**Coiled-coil domain-containing protein 50 (Ccdc50) in Mus musculus [Q810U5]**

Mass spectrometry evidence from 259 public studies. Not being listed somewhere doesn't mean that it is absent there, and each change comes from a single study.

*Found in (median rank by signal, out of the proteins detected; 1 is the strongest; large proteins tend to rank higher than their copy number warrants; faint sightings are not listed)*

* femur — rank 180 of 6200 (1 study)
* pelvis — rank 210 of 6100 (1 study)
* forearm bone — rank 250 of 6400 (1 study)
* calvaria — rank 240 of 4600 (1 study)
* peritoneal exudate cells — rank 670 of 4700 (1 study)
* peritoneal macrophages — rank 900 of 6800 (1 study)
* peritoneal mast cells — rank 880 of 4700 (1 study)
* MutuDC cells — rank 1100 of 6400 (1 study)
* hematopoietic progenitor cells — rank 1400 of 6600 (1 study)
* BV-2 cells — rank 1600 of 7100 (2 studies, 210 to 3000)
* T cells — rank 1700 of 7400 (1 study)
* activated CD4+ T cells — rank 1400 of 4600 (2 studies, 1300 to 1400)
* activated splenocytes — rank 1500 of 5000 (1 study)
* intestinal organoids — rank 1400 of 4600 (1 study)
* Th17 cells — rank 1600 of 6000 (1 study)
* lung adenocarcinoma cells — rank 1600 of 5500 (1 study)
* late 2-cell embryo — rank 1600 of 5200 (2 studies, 1100 to 2200)
* marginal zone B cells — rank 1600 of 4900 (1 study)
* splenic marginal zone B cells — rank 1600 of 4900 (1 study)
* podocytes — rank 2000 of 7400 (1 study)
* pancreatic cancer cells — rank 2000 of 7100 (1 study)
* renal proximal tubule cells — rank 1100 of 2000 (1 study)
* spinal cord macrophages — rank 2200 of 8400 (1 study)
* bone marrow inflammatory monocytes — rank 2000 of 6700 (1 study)
* inhibitory forebrain neurons — rank 1500 of 3800 (1 study)
* bone marrow monocytes — rank 1600 of 4100 (1 study)
* immortalized bone marrow-derived macrophages — rank 1600 of 3900 (4 studies, 750 to 2000)
* B cells — rank 2000 of 6000 (3 studies, 1400 to 2400)
* late 1-cell embryo — rank 1900 of 5200 (2 studies, 1000 to 2700)
* skin fibroblasts — rank 1900 of 5400 (1 study)
* mIMCD3 cells — rank 2000 of 5400 (1 study)
* leukemia stem cells — rank 2100 of 6100 (2 studies, 1300 to 2800)
* somites — rank 2300 of 7500 (1 study)
* CD8+ T cells — rank 2200 of 6800 (11 studies, middle half 1400 to 3000)
* lymph node T cells — rank 2300 of 7000 (1 study)
* posterior presomitic mesoderm — rank 2400 of 7400 (1 study)
* blood progenitor cells — rank 2600 of 8300 (1 study)
* cardiac endothelial cells — rank 1300 of 2100 (1 study)
* anterior presomitic mesoderm — rank 2500 of 7500 (1 study)
* striatum — rank 2400 of 7200 (4 studies, 790 to 4800)
* primary neurons — rank 2900 of 9200 (1 study)
* MII oocytes — rank 2200 of 5200 (2 studies, 1200 to 3200)
* MEF cells — rank 2200 of 5100 (1 study)
* pancreatic cancer organoids — rank 2200 of 5100 (1 study)
* spleen B cells — rank 2400 of 5900 (2 studies, 2300 to 2400)
* adipose tissue — rank 2500 of 6500 (1 study)
* splenic red pulp macrophages — rank 2500 of 6400 (1 study)
* neuroblastoma tumor — rank 2900 of 8200 (2 studies, 1900 to 3800)
* bone marrow-derived dendritic cells — rank 1800 of 3200 (1 study)
* CD4+ T cells — rank 2700 of 7100 (5 studies, 1900 to 4900)
* cortical neurons — rank 2700 of 6900 (3 studies, 2200 to 3300)
* full-grown oocytes — rank 1900 of 3200 (2 studies, 1500 to 2300)
* RAW264.7 cells — rank 2400 of 5300 (3 studies, 2100 to 2700)
* midbrain — rank 2400 of 5100 (1 study)
* retinal progenitor cells — rank 2400 of 4700 (1 study)
* epididymal white adipose tissue — rank 2700 of 6200 (3 studies, 2700 to 4300)
* LLC cells — rank 2600 of 5500 (1 study)
* macrophages — rank 2600 of 5500 (2 studies, 2400 to 2800)
* microglia — rank 2800 of 6300 (7 studies, 2100 to 4000)
* embryonic fibroblasts — rank 2900 of 6700 (15 studies, middle half 2300 to 3500)
* Th2 cells — rank 3000 of 7200 (2 studies, 2900 to 3100)
* B16-F10 cells — rank 3100 of 7400 (1 study)
* peripheral nerve — rank 2000 of 2900 (1 study)
* mammary xenograft tumor (Homo sapiens with Mus musculus) — rank 3300 of 8100 (1 study)
* cerebellum — rank 3000 of 6900 (3 studies, 920 to 4300)
* neocortex — rank 2600 of 5100 (1 study)
* Ba/F3 cells — rank 2700 of 5300 (2 studies, 2400 to 2900)
* Hoxb8-derived macrophages — rank 2600 of 5100 (2 studies, 2300 to 2900)
* lung tumor — rank 2700 of 5500 (1 study)
* head — rank 2800 of 5800 (1 study)
* cultured microglia — rank 3100 of 7000 (1 study)
* AML cells — rank 2800 of 5600 (1 study)
* tenocytes — rank 3000 of 6200 (1 study)
* embryo — rank 2800 of 5400 (2 studies, 2000 to 3600)
* embryonic cerebral cortex — rank 3000 of 6200 (2 studies, 1900 to 4100)
* spleen — rank 3200 of 7000 (10 studies, middle half 2600 to 3900)
* activated B cells — rank 3400 of 7800 (2 studies, 3000 to 3800)
* spinal cord stem cell cultures — rank 2700 of 4900 (1 study)
* pancreatic epithelial cells — rank 2800 of 5400 (1 study)
* Hepa 1-6 cells — rank 2600 of 4500 (1 study)
* fibroblasts — rank 3400 of 7900 (1 study)
* gonadal adipose tissue — rank 3100 of 6400 (1 study)
* cortical neurons (Mus musculus with West Nile virus) — rank 2700 of 4800 (1 study)
* aorta — rank 2700 of 4800 (1 study)
* skeletal muscle — rank 2400 of 3700 (3 studies, 2300 to 3300)
* muscle stem cells — rank 3000 of 5900 (2 studies, 2200 to 3800)
* NIH-3T3 cells — rank 3000 of 5700 (3 studies, 660 to 3000)
* bone marrow-derived macrophages — rank 3100 of 6300 (6 studies, 2300 to 4400)
* bone marrow pro/pre-B cells — rank 2600 of 4200 (1 study)
* ovary — rank 3300 of 6900 (2 studies, 2900 to 3700)
* induced regulatory T cells — rank 2500 of 3800 (1 study)
* neural stem cells — rank 3200 of 6200 (2 studies, 1600 to 4800)
* diaphragm — rank 3200 of 6100 (1 study)
* right atrium — rank 3100 of 5500 (2 studies, 2500 to 3600)
* cytotoxic T cells — rank 3400 of 6600 (5 studies, 2700 to 4500)
* CLU177 cells — rank 2700 of 4100 (1 study)
* cerebral cortex — rank 3700 of 7700 (2 studies, 3200 to 4200)
* B16 cells — rank 3200 of 5600 (1 study)
* heart — rank 2900 of 4700 (4 studies, 2000 to 4300)
* glomerulus — rank 3400 of 6300 (3 studies, 2800 to 5700)
* thalamus — rank 4000 of 8800 (1 study)
* mini-oocytes — rank 3300 of 6000 (1 study)
* liver sinusoidal endothelial cells — rank 3500 of 6500 (1 study)
* hepatoma cells — rank 4000 of 8600 (1 study)
* C2C12 cells — rank 3400 of 6100 (2 studies, 3200 to 3600)
* small cell lung cancer cells — rank 3300 of 5700 (1 study)
* IMG microglial cells — rank 3900 of 7700 (2 studies, 3800 to 4000)
* left atrium — rank 3200 of 5300 (2 studies, 2800 to 3600)
* sciatic nerve — rank 3700 of 6700 (4 studies, 1900 to 4200)
* hepatocytes — rank 3400 of 5800 (2 studies, 1900 to 4900)
* pericytes — rank 3200 of 5000 (1 study)
* retina — rank 3700 of 6800 (2 studies, 2900 to 4500)
* E0771 cells — rank 3500 of 6000 (1 study)
* embryo head — rank 3900 of 7400 (1 study)
* AML12 cells — rank 3400 of 5600 (2 studies, 2500 to 4300)
* subcutaneous white adipose tissue — rank 3800 of 7100 (2 studies, 2900 to 4800)
* brown adipose tissue — rank 3200 of 4700 (3 studies, 3000 to 3300)
* pancreas — rank 4000 of 7400 (2 studies, 3700 to 4400)
* lung — rank 3800 of 6600 (9 studies, middle half 3400 to 4000)
* liver — rank 3900 of 6500 (24 studies, middle half 2700 to 4700)
* iKras PDAC cells — rank 3400 of 5100 (1 study)
* blood myeloid cells — rank 3700 of 6000 (1 study)
* stomach — rank 4200 of 7700 (3 studies, 3900 to 4500)
* dorsal root ganglion — rank 4200 of 7600 (2 studies, 3000 to 5400)
* thymus — rank 4400 of 8000 (1 study)
* kidney glomerulus — rank 4600 of 8800 (1 study)
* embryonic stem cells — rank 3900 of 6100 (7 studies, 930 to 4800)
* gonadal white adipocytes — rank 4300 of 7600 (1 study)
* preosteoclasts — rank 3800 of 5600 (1 study)
* lung fibroblasts — rank 4200 of 7100 (1 study)
* kidney — rank 4300 of 7400 (4 studies, 3300 to 6000)
* brain — rank 4400 of 7200 (12 studies, middle half 3600 to 4700)
* visceral adipose tissue — rank 4200 of 6300 (2 studies, 2300 to 6100)
* large intestine — rank 4500 of 7300 (1 study)
* cardiac outflow tract — rank 4300 of 6200 (1 study)
* glomeruli — rank 5500 of 9700 (1 study)
* testis — rank 5200 of 8600 (1 study)
* ML-1 cells — rank 4700 of 7000 (1 study)
* colon — rank 5400 of 8700 (2 studies, 5200 to 5600)
* hippocampal neurons — rank 5200 of 8000 (1 study)
* thoracic aorta — rank 5300 of 7900 (1 study)
* hippocampus — rank 5300 of 7700 (3 studies, 1000 to 5700)

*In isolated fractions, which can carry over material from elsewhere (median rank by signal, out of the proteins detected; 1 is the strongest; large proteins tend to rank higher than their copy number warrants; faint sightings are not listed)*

* B16-F1R2 cells, extracellular vesicles — rank 140 of 1500 (1 study)
* RAW264.7 cells, exosomes — rank 130 of 790 (1 study)
* B16-F10 cells, extracellular vesicles — rank 190 of 1500 (1 study)
* brain microvessels, microvascular fragments — rank 1300 of 9100 (1 study)
* bone marrow, cytoplasm — rank 1400 of 7300 (1 study)
* striatum, synaptosomes — rank 1900 of 7800 (1 study)

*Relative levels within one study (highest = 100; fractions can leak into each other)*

* late 1-cell embryo 100, late 2-cell embryo 95, 4-cell embryo 84, MII oocytes 82, down to 8-cell embryo 47
* skeletal muscle 100, subcutaneous white adipose tissue 95, gonadal adipose tissue 82, kidney 75, down to bone marrow 32
* fractions of neural stem cells: cytosol 100, whole 58, nucleus 26
* fractions of 4T1 cells: small extracellular vesicles 100, motile vesicles 42, blebbisomes 36, large extracellular vesicles 32, down to 2800 g pellet 17

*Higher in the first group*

* primary B cells from mouse lymph nodes; activated vs naive: 2.8× (n=3)
* B cells purified from lymph nodes of adult C57BL/6 mice; anti-IgM (40 h) vs naive: 1.8× (n=3)
* B cells purified from lymph nodes of adult C57BL/6 mice; anti-IgM + anti-CD40 (40 h) vs naive: 1.9× (n=3)
* B cells purified from lymph nodes of adult C57BL/6 mice; anti-IgM + anti-CD40 + IL-4 (40 h) vs naive: 2.3× (n=3)
* B cells purified from lymph nodes of adult C57BL/6 mice; anti-IgM + IL-4 (40 h) vs naive: 2.5× (n=3)
* small extracellular vesicles from mouse brain endothelial cells; 1 µM angiotensin II vs control: 1.7× (n=3)
* CD8+ T cells from wild-type mice; CD3/CD28 stimulation for 48 h vs not stimulated, Foxk1 knockout: 12× (n=4)
* mouse embryonic fibroblasts and early iPSC colonies during reprogramming with Yamanaka factors; day 3 vs day 0 of reprogramming, wild-type: 2.1× (n=3)
* mouse embryonic stem cell-derived gastruloids; 120 h vs 0 h: 4× (n=3)
* mouse embryonic stem cell-derived gastruloids; 96 h vs 0 h: 3× (n=3)
* immortalized bone-marrow-derived macrophages from mice; Pam3CSK4 priming then transfected lipid IVa vs untreated: 1.5× (n=3)
* cytoplasmic fraction of livers from 3-month-old C57BL/6 mice; hepatocyte-specific Atg7 knockout vs control: 13×
* cultured primary mouse mast cells; IL-4 vs untreated: 1.7× (n=4)
* cultured primary mouse mast cells; IgE and IL-33 vs untreated: 1.5× (n=4)
* cultured primary mouse mast cells; IL-4 and IL-33 vs untreated: 2.2× (n=4)
* cultured primary mouse mast cells; IgE, IL-4 and IL-33 vs untreated: 1.8× (n=4)
* mouse MH22a hepatoma cells; tirapazamine-resistant subline (kept in 5 µM tirapazamine) vs parental line: 1.6× (n=3)
* oocytes isolated from mouse ovaries; postnatal day 15 vs day 10: 1.8× (n=6)
* sorted male germ cells from mouse testis; round spermatids vs late diplotene spermatocytes: 2.2× (n=3)
* sorted male germ cells from mouse testis; zygotene vs leptotene spermatocytes: quantified only in Zygotene (n=3)

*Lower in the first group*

* mouse oocytes and preimplantation embryos; 8-cell embryo vs 4-cell embryo: 1.5× (n=3)
* primary B cells from mouse lymph nodes; MYCi361 vs untreated, both activated: 1.8× (n=3)
* splenic CD23+ B cells from mice, purified and stimulated in vitro; TLR9 ligand added vs none, in wild-type B cells stimulated with anti-IgM and anti-CD40: 1.4× (n=4)
* splenic CD23+ B cells from mice, purified and stimulated in vitro; TLR9 ligand added vs none, in Rock1 knockout B cells stimulated with anti-IgM and anti-CD40: 1.4× (n=4)
* mouse Ba/F3 cells expressing FLT3-ITD with the insertion in the juxtamembrane domain; quizartinib (24 h) vs untreated: 1.5× (n=4)
* bone marrow-derived macrophages differentiated in vitro with M-CSF from C57BL/6J mice; LPS plus dexamethasone vs LPS alone (24 h): 1.5× (n=4)
* brain of C57BL/6J mice; 4 weeks vs 1 week of age: 2.2× (n=9)
* CD8 T cells sorted from lymph nodes of P14 TCR-transgenic mice after in vitro peptide stimulation; PD184352 (2 uM) vs no inhibitor, both GP33-stimulated for 24 h: 2× (n=3)
* mouse embryonic fibroblasts and early iPSC colonies during reprogramming with Yamanaka factors; CYLD-deficient vs wild-type, day 3 of reprogramming: 1.6× (n=3)
* mouse Hepa1-6 hepatoma cells; 6-AN/Cys@ZIF-8 (24 h) vs untreated: 1.7× (n=4)
* mini-gut organoids grown from mouse Lgr5+ intestinal stem cells in Matrigel; differentiated enterocyte-like state (Wnt inhibition with IWP-2) vs crypt-like state (Wnt stimulation with CHIR99021): 2.1× (n=3)
* mini-gut organoids grown in Matrigel from mouse Lgr5+ intestinal stem cells; differentiated (Wnt inhibition, IWP-2) vs crypt-like (Wnt stimulation, CHIR99021): 2.1× (n=3)
* kidney of C57BL/6J mice; 4 weeks vs 1 week of age: 1.8× (n=10)
* whole lenses of postnatal day 1 C57BL/6J mice; K6W-Ub transgenic vs wild type, at postnatal day 1: 1.5× (n=3)
* whole lenses of postnatal day 1 C57BL/6J mice vs whole lenses of embryonic day 15.5 C57BL/6J mice; postnatal day 1 vs embryonic day 15.5, wild type: 1.6× (n=3)
* mouse embryonic fibroblast (MEF) cells; osmotic stress (sucrose 450 mosm/L, 24 h) vs control medium, both mock transfected: 2.5× (n=5)
* mouse embryonic fibroblast (MEF) cells; osmotic stress (sucrose 450 mosm/L, 24 h) vs control medium, both Bpgm knockdown: 3× (n=5)
* CD11b-positive microglia isolated from cerebrum of mice; APP NL-G-F knock-in vs wild type, 12 months old: 2.1× (n=3)
* oocyte-like cells (mini-oocytes) induced in culture from mouse embryonic stem cells vs fully grown oocytes collected from ovaries of mice; 4F mini-oocytes (day 21) vs in vivo fully grown oocytes: 1.8× (n=3)
* oocyte-like cells (mini-oocytes) induced in culture from mouse embryonic stem cells vs fully grown oocytes collected from ovaries of mice; 8F mini-oocytes (day 21) vs in vivo fully grown oocytes: 2.5× (n=3)
* primary hepatocytes isolated from liver of adult male C57BL/6NTac mice and 2D-cultured vs liver of adult male C57BL/6NTac mice; 24 h 2D culture of primary hepatocytes vs whole liver: 3.2× (n=8)

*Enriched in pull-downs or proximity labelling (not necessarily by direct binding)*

* streptavidin pull-downs of biotinylated proteins from mouse cortical neurons; PSD95 turboID vs no turboID: quantified only in PSD95 turboID (n=2)

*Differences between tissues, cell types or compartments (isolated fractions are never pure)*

* extracellular vesicles from mouse 4T1 breast cancer cells; MoVes vs small EVs: 2.1× lower (n=3)
* mouse neural stem cells; nucleus vs cytosol: 3.8× lower (n=4)
* Mus musculus T-cell blasts; TIS vs parental cell lysate: quantified only in CD4 TIS (n=3)
* Mus musculus T-cell blasts; exosomes vs parental cell lysate: quantified only in CD4 exosomes (n=3)
* Mus musculus T-cell blasts; TIS vs parental cell lysate: quantified only in CD8 TIS (n=3)
* Mus musculus; thymus vs spleen: 4.3× lower (n=3)

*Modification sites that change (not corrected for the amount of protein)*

* S294 phosphorylation (Q810U5): hippocampus of adult male C57BL/6N mice; pilocarpine-induced status epilepticus vs mock treatment, both 4 h after, diazepam given to both: 2× higher (n=4)
* S294 phosphorylation (Q810U5): hippocampus of adult male C57BL/6N mice; pilocarpine-induced status epilepticus vs mock treatment, both 24 h after, diazepam given to both: 1.9× higher (n=4)
* S297 phosphorylation (Q810U5): hippocampus of adult male C57BL/6N mice; pilocarpine-induced status epilepticus vs mock treatment, both 4 h after, diazepam given to both: 2.2× higher (n=4)
* S297 phosphorylation (Q810U5): hippocampus of adult male C57BL/6N mice; pilocarpine-induced status epilepticus vs mock treatment, both 24 h after, diazepam given to both: 1.9× higher (n=4)
* S32 phosphorylation (Q810U5): mouse 3T3-L1 adipocytes differentiated in culture; insulin (100 nM, 10 min) vs no insulin, in control cells: quantified only in control insulin (n=6)
* S32 phosphorylation (Q810U5): mouse 3T3-L1 adipocytes differentiated in culture; insulin (100 nM, 10 min) vs no insulin, in dexamethasone-treated cells: quantified only in dex insulin (n=4)
* S32 phosphorylation (Q810U5): mouse 3T3-L1 adipocytes differentiated in culture; insulin (100 nM, 10 min) vs no insulin, in MPQ-treated cells: quantified only in MPQ insulin (n=4)
* T28 phosphorylation (Q810U5): mouse 3T3-L1 adipocytes differentiated in culture; insulin (100 nM, 10 min) vs no insulin, in dexamethasone-treated cells: 6.2× higher (n=4)
* T28 phosphorylation (Q810U5): mouse 3T3-L1 adipocytes differentiated in culture; insulin (100 nM, 10 min) vs no insulin, in TNF-treated cells: 7.5× higher (n=4)
* T28 phosphorylation (Q810U5): mouse 3T3-L1 adipocytes differentiated in culture; insulin (100 nM, 10 min) vs no insulin, in MPQ-treated cells: 7.3× higher (n=4)
* Y77 phosphotyrosine (Q810U5): mouse NMuMG mammary epithelial cells stably expressing the indicated construct; Fgfr2 lacking exon 18 vs full-length Fgfr2: 2.1× lower (n=3)